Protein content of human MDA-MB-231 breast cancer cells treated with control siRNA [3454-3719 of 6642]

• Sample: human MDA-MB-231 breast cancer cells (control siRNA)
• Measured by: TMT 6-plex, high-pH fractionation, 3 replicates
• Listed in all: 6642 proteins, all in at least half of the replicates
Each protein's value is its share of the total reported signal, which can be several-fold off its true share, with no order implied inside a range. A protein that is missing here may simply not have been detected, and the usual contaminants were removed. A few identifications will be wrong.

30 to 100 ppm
• ACBD5, Acyl-CoA-binding domain-containing protein 5
• ACP2, Lysosomal acid phosphatase
• ACSF2, Medium-chain acyl-CoA ligase ACSF2, mitochondrial
• AGPAT3, 1-acyl-sn-glycerol-3-phosphate acyltransferase gamma
• AGTPBP1, Cytosolic carboxypeptidase 1
• ALDH4A1, Delta-1-pyrroline-5-carboxylate dehydrogenase, mitochondrial
• ANKS1A, Ankyrin repeat and SAM domain-containing protein 1A
• AP1G2, AP-1 complex subunit gamma-like 2
• AP3S1, AP-3 complex subunit sigma-1
• ARHGEF17, Rho guanine nucleotide exchange factor 17
• ARIH2, E3 ubiquitin-protein ligase ARIH2
• ARMC1, Armadillo repeat-containing protein 1
• ASPSCR1, Tether containing UBX domain for GLUT4
• ATP13A3, Polyamine-transporting ATPase 13A3
• ATP2B4, Plasma membrane calcium-transporting ATPase 4
• ATP5ME, ATP synthase F(0) complex subunit e, mitochondrial
• ATP6V0A1, V-type proton ATPase 116 kDa subunit a 1
• ATP6V0A2, V-type proton ATPase 116 kDa subunit a 2
• BAG5, BAG family molecular chaperone regulator 5
• BCR, Breakpoint cluster region protein
• BCS1L, Mitochondrial chaperone BCS1
• BIN3, Bridging integrator 3
• BRAP, BRCA1-associated protein
• BUD13, BUD13 homolog
• BUD23, 18S rRNA (guanine-N(7))-methyltransferase
• C12orf45, NOP protein chaperone 1
• C19orf53, Leydig cell tumor 10 kDa protein homolog
• CAAP1, Caspase activity and apoptosis inhibitor 1
• CAMK1, Calcium/calmodulin-dependent protein kinase type 1
• CAMSAP1, Calmodulin-regulated spectrin-associated protein 1
• CCDC90B, Coiled-coil domain-containing protein 90B, mitochondrial
• CD274, Programmed cell death 1 ligand 1
• CDC45, Cell division control protein 45 homolog
• CDK4, Cyclin-dependent kinase 4
• CEMIP2, Cell surface hyaluronidase CEMIP2
• CEP85, Centrosomal protein of 85 kDa
• CEP97, Centrosomal protein of 97 kDa
• CHEK1, Serine/threonine-protein kinase Chk1
• CHID1, Chitinase domain-containing protein 1
• CHKA, Choline kinase alpha
• CHML, Rab proteins geranylgeranyltransferase component A 2
• CHPF2, Chondroitin sulfate glucuronyltransferase
• CKB, Creatine kinase B-type
• CNNM3, Metal transporter CNNM3
• CNOT10, CCR4-NOT transcription complex subunit 10
• COL6A1, Collagen alpha-1(VI) chain
• COX15, Heme A synthase COX15
• COX6C, Cytochrome c oxidase subunit 6C
• CTNNAL1, Alpha-catulin
• CUL7, Cullin-7
• CXorf38, Uncharacterized protein CXorf38
• CYB5A, Cytochrome b5
• DCAF13, DDB1- and CUL4-associated factor 13
• DCP1A, mRNA-decapping enzyme 1A
• DDX28, Probable ATP-dependent RNA helicase DDX28
• DENND4C, DENN domain-containing protein 4C
• DHODH, Dihydroorotate dehydrogenase (quinone), mitochondrial
• DHRS11, Dehydrogenase/reductase SDR family member 11
• DHRS7, Dehydrogenase/reductase SDR family member 7
• DIS3L, DIS3-like exonuclease 1
• DMAP1, DNA methyltransferase 1-associated protein 1
• DNAJB12, DnaJ (Hsp40) homolog, subfamily B, member 12, isoform CRA_c
• EEFSEC, Selenocysteine-specific elongation factor
• EFR3A, Protein EFR3 homolog A
• ELMOD2, ELMO domain-containing protein 2
• ELP4, Elongation protein 4 homolog (S. cerevisiae), isoform CRA_b
• EMC4, ER membrane protein complex subunit 4
• EML3, Echinoderm microtubule-associated protein-like 3
• EPS8, Epidermal growth factor receptor kinase substrate 8
• ERAL1, GTPase Era, mitochondrial
• ETFDH, Electron transfer flavoprotein-ubiquinone oxidoreductase, mitochondrial
• ETHE1, Persulfide dioxygenase ETHE1, mitochondrial
• EVI5L, EVI5-like protein
• EXOC6B, Exocyst complex component 6B
• EXOSC1, Exosome complex component CSL4
• EXOSC4, Exosome complex component RRP41
• FANCI, Fanconi anemia group I protein
• FAR1, Fatty acyl-CoA reductase 1
• FBXO7, F-box only protein 7
• FDXR, NADPH:adrenodoxin oxidoreductase, mitochondrial
• FECH, Ferrochelatase, mitochondrial
• FHL1, Four and a half LIM domains protein 1
• FMNL3, Formin-like protein 3
• FN3KRP, Ketosamine-3-kinase
• FNDC3A, Fibronectin type-III domain-containing protein 3A
• FOXK2, Forkhead box protein K2
• FPGS, Folylpolyglutamate synthase, mitochondrial
• FTSJ1, tRNA (cytidine(32)/guanosine(34)-2'-O)-methyltransferase
• FUT8, Alpha-(1,6)-fucosyltransferase
• FXN, Frataxin, mitochondrial
• GALNT1, Polypeptide N-acetylgalactosaminyltransferase 1
• GCDH, Glutaryl-CoA dehydrogenase, mitochondrial
• GET4, Golgi to ER traffic protein 4 homolog
• GID8, Glucose-induced degradation protein 8 homolog
• GIT2, ARF GTPase-activating protein GIT2
• GLTP, Glycolipid transfer protein
• GNAQ, Guanine nucleotide-binding protein G(q) subunit alpha
• GNG5, Guanine nucleotide-binding protein G(I)/G(S)/G(O) subunit gamma-5
• GOLGA7, Golgin subfamily A member 7
• GRN, Progranulin
• GTF2H2, General transcription factor IIH subunit 2
• HAGH, Hydroxyacylglutathione hydrolase, mitochondrial
• HAUS1, HAUS augmin-like complex subunit 1
• HECTD3, E3 ubiquitin-protein ligase HECTD3
• HMG20A, High mobility group protein 20A
• HPF1, Histone PARylation factor 1
• HPS3, BLOC-2 complex member HPS3
• HSPA13, Heat shock 70 kDa protein 13
• HSPB8, Heat shock protein beta-8
• IFT74, Intraflagellar transport protein 74 homolog
• IL6ST, Interleukin-6 receptor subunit beta
• INTS4, Integrator complex subunit 4
• IQSEC2, IQ motif and SEC7 domain-containing protein 2
• ISCU, Iron-sulfur cluster assembly enzyme ISCU
• JUNB, Transcription factor JunB
• KAT7, Histone acetyltransferase KAT7
• KATNAL1, Katanin p60 ATPase-containing subunit A-like 1
• KCTD12, BTB/POZ domain-containing protein KCTD12
• KGD4, Alpha-ketoglutarate dehydrogenase component 4
• KNOP1, Lysine-rich nucleolar protein 1
• LANCL1, Glutathione S-transferase LANCL1
• LCMT1, Leucine carboxyl methyltransferase 1
• LDAF1, Lipid droplet assembly factor 1
• LMAN2L, VIP36-like protein
• LOXL2, Lysyl oxidase homolog 2
• LRRC1, Leucine-rich repeat-containing protein 1
• LSM12, Protein LSM12
• LSM8, U6 snRNA-associated Sm-like protein LSm8
• LYN, Tyrosine-protein kinase Lyn
• MAP3K4, Mitogen-activated protein kinase kinase kinase 4
• MAP3K7, Mitogen-activated protein kinase kinase kinase 7
• MAP4K5, Mitogen-activated protein kinase kinase kinase kinase 5
• MAPK3, Mitogen-activated protein kinase 3
• MASTL, Serine/threonine-protein kinase greatwall
• MBD3, Methyl-CpG-binding domain protein 3
• MED12, Mediator of RNA polymerase II transcription subunit 12
• MED16, Mediator of RNA polymerase II transcription subunit 16
• MED24, Mediator of RNA polymerase II transcription subunit 24
• MED8, Mediator of RNA polymerase II transcription subunit 8
• MET, Hepatocyte growth factor receptor
• METTL2B, tRNA N(3)-cytidine methyltransferase METTL2B
• METTL3, N(6)-adenosine-methyltransferase catalytic subunit METTL3
• METTL5, Methyltransferase-like protein 5
• MFF, Mitochondrial fission factor
• MGAT1, Alpha-1,3-mannosyl-glycoprotein 2-beta-N-acetylglucosaminyltransferase
• MICAL3, [F-actin]-monooxygenase MICAL3
• MICALL1, MICAL-like protein 1
• MICU2, Calcium uptake protein 2, mitochondrial
• MOCS2, Molybdopterin synthase catalytic subunit
• MOSPD2, Motile sperm domain-containing protein 2
• MRPL17, Large ribosomal subunit protein bL17m
• MRPL2, Large ribosomal subunit protein uL2m
• MRPL47, Large ribosomal subunit protein uL29m
• MRPL53, Large ribosomal subunit protein mL53
• MRPL58, Large ribosomal subunit protein mL62
• MRPS17, 28S ribosomal protein S17, mitochondrial
• MRPS18B, Small ribosomal subunit protein mS40
• MTERF3, Transcription termination factor 3, mitochondrial
• MTX1, Metaxin-1
• MTX3, Metaxin-3
• NCBP3, Nuclear cap-binding protein subunit 3
• NDUFA2, NADH dehydrogenase [ubiquinone] 1 alpha subcomplex subunit 2
• NDUFB6, NADH dehydrogenase [ubiquinone] 1 beta subcomplex subunit 6
• NDUFC2, NADH dehydrogenase [ubiquinone] 1 subunit C2
• NEDD4, E3 ubiquitin-protein ligase NEDD4
• NGDN, Neuroguidin
• NSMCE3, Non-structural maintenance of chromosomes element 3 homolog
• NT5C, 5'(3')-deoxyribonucleotidase, cytosolic type
• NUPL2, Nucleoporin-like protein 2
• OPHN1, Oligophrenin-1
• OS9, Protein OS-9
• PARD3, Partitioning defective 3 homolog
• PBXIP1, Pre-B-cell leukemia transcription factor-interacting protein 1
• PCBD1, Pterin-4-alpha-carbinolamine dehydratase
• PDK1, [Pyruvate dehydrogenase (acetyl-transferring)] kinase isozyme 1, mitochondrial
• PDLIM2, PDZ and LIM domain protein 2
• PFKFB2, 6-phosphofructo-2-kinase/fructose-2,6-bisphosphatase 2
• PFN2, Profilin
• PI4KB, Phosphatidylinositol 4-kinase beta
• PIGK, GPI-anchor transamidase
• PIR, Pirin
• PITHD1, PITH domain-containing protein 1
• PLCD1, 1-phosphatidylinositol 4,5-bisphosphate phosphodiesterase delta-1
• PLD3, 5'-3' exonuclease PLD3
• PNKP, Bifunctional polynucleotide phosphatase/kinase
• POGLUT1, Protein O-glucosyltransferase 1
• POLB, DNA polymerase beta
• POLR2D, DNA-directed RNA polymerase II subunit RPB4
• PPHLN1, Periphilin-1
• PYCARD, Apoptosis-associated speck-like protein containing a CARD
• RAB31, Ras-related protein Rab-31
• RAB5IF, GEL complex subunit OPTI
• RARS2, Probable arginine--tRNA ligase, mitochondrial
• RBBP9, Serine hydrolase RBBP9
• RBFOX2, RNA binding protein fox-1 homolog 2
• RBIS, Ribosomal biogenesis factor
• RIN1, Ras and Rab interactor 1
• RINT1, RAD50-interacting protein 1
• RMND5A, E3 ubiquitin-protein transferase RMND5A
• RPS27, Small ribosomal subunit protein eS27
• RPTOR, Regulatory-associated protein of mTOR
• RRM2B, Ribonucleoside-diphosphate reductase subunit M2 B
• RSRC1, Serine/Arginine-related protein 53
• RUNX2, Runt-related transcription factor 2
• RUSF1, RUS family member 1
• SDC4, Syndecan-4
• SDF4, 45 kDa calcium-binding protein
• SEP15, 15 kDa selenoprotein
• SH3BP1, SH3 domain-binding protein 1
• SH3RF1, E3 ubiquitin-protein ligase SH3RF1
• SIPA1, Signal-induced proliferation-associated protein 1
• SIRT2, NAD-dependent protein deacetylase sirtuin-2
• SLC25A20, Mitochondrial carnitine/acylcarnitine carrier protein
• SLC30A9, Proton-coupled zinc antiporter SLC30A9, mitochondrial
• SLFN5, Schlafen family member 5
• SMYD3, Histone-lysine N-methyltransferase SMYD3
• SOWAHC, Ankyrin repeat domain-containing protein SOWAHC
• SPIN1, Spindlin-1
• SPTLC2, Serine palmitoyltransferase 2
• SPTY2D1, Protein SPT2 homolog
• SRBD1, S1 RNA-binding domain-containing protein 1
• STAG1, Cohesin subunit SA-1
• STK3, Serine/threonine-protein kinase 3
• STRBP, Spermatid perinuclear RNA-binding protein
• SURF4, Surfeit locus protein 4
• SUZ12, Polycomb protein SUZ12
• SYNGR2, Synaptogyrin-2
• SYNJ1, Synaptojanin-1
• TAPBP, Tapasin
• TAX1BP1, Tax1-binding protein 1
• TBC1D5, TBC1 domain family member 5
• TDP2, Tyrosyl-DNA phosphodiesterase 2
• TEFM, Transcription elongation factor, mitochondrial
• TIMM8B, Mitochondrial import inner membrane translocase subunit Tim8 B
• TLK2, Serine/threonine-protein kinase tousled-like 2
• TMED4, Transmembrane emp24 domain-containing protein 4
• TMEM230, Transmembrane protein 230
• TMEM70, Transmembrane protein 70, mitochondrial
• TPRKB, EKC/KEOPS complex subunit TPRKB
• TRAF2, TNF receptor-associated factor 2
• TRAM2, Translocating chain-associated membrane protein 2
• TRIM47, E3 ubiquitin-protein ligase TRIM47
• TRIP4, Activating signal cointegrator 1
• TRMT2A, tRNA (uracil-5-)-methyltransferase homolog A
• TRNT1, CCA tRNA nucleotidyltransferase 1, mitochondrial
• TTC5, Tetratricopeptide repeat protein 5
• TTI1, TELO2-interacting protein 1 homolog
• UBE2V2, Ubiquitin-conjugating enzyme E2 variant 2
• UFC1, Ubiquitin-fold modifier-conjugating enzyme 1
• UQCR10, Cytochrome b-c1 complex subunit 9
• USP13, Ubiquitin carboxyl-terminal hydrolase 13
• USP28, Ubiquitin carboxyl-terminal hydrolase 28
• VAMP8, Vesicle-associated membrane protein 8
• VANGL1, Vang-like protein 1
• VMA21, Vacuolar ATPase assembly integral membrane protein VMA21
• VPS16, Vacuolar protein sorting-associated protein 16 homolog
• VPS26B, Vacuolar protein sorting-associated protein 26B
• YEATS4, YEATS domain-containing protein 4
• YJU2, Splicing factor YJU2
• YTHDC1, YTH domain-containing protein 1
• ZBTB11, Zinc finger and BTB domain-containing protein 11
• ZC3HAV1L, Zinc finger CCCH-type antiviral protein 1-like
• ZDHHC13, Palmitoyltransferase ZDHHC13
• ZFC3H1, Zinc finger C3H1 domain-containing protein
• ZNF830, Zinc finger protein 830
• ZZEF1, Zinc finger ZZ-type and EF-hand domain-containing protein 1